Title: Gallus gallus USP24 Ubiquitin specific peptidase 24

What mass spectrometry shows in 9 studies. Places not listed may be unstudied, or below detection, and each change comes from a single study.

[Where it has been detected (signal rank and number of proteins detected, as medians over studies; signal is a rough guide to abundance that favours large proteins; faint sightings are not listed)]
bursa of Fabricius (Gallus gallus with Reticuloendotheliosis virus) — #1000 of 5600 (1 study)
breast muscle — #610 of 1300 (1 study)
brain — #1400 of 6300 (1 study)
DT40 cells — #1400 of 5100 (2 studies, 1300 to 1500)
chondrogenic micromass culture — #1900 of 5900 (1 study)
midbrain — #1900 of 5800 (1 study)
liver — #2700 of 5300 (1 study)

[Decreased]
day 15 vs day 1 of chondrogenic culture, in chondrogenic micromass cultures from chicken embryonic limb bud chondroprogenitor cells: 1.6x (n=3)

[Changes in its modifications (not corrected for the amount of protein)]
S1118 phosphorylation (E1BZL0): diapause (cold storage at 16 °C for about a week) vs fresh, in chicken embryos (blastoderm): 1.4x higher (n=3)
T2536 phosphorylation (E1BZL0): diapause (cold storage at 16 °C for about a week) vs fresh, in chicken embryos (blastoderm): 1.4x higher (n=3)